Zea mays LOC100272721 – Arginase 1 mitochondrial

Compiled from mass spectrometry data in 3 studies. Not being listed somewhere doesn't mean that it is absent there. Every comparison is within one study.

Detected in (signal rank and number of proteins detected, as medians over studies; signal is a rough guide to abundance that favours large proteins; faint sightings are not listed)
• root [no. 1000 of 5200 (1 study)]
• leaf [no. 970 of 1700 (1 study)]

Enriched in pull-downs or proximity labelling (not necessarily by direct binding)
• streptavidin pull-downs from shoot apices of maize plants treated with biotin vs streptavidin pull-downs from shoot apices of maize non-transgenic plants treated with biotin; FEA3-TurboID pull-down vs non-transgenic pull-down: 2x (n=3)